== Cer 18:0;O3/18:0;O ==

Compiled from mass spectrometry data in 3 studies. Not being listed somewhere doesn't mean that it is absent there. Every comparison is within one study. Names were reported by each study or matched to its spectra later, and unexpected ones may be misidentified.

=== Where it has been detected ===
ear skin (Mus musculus) — 2 studies
bone (Homo sapiens) — 1 study
feces (Mus musculus) — 1 study

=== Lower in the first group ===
Spade vs wild type at 10 weeks [ear skin of mice at 10 weeks of age]: 1.9-fold (n=3)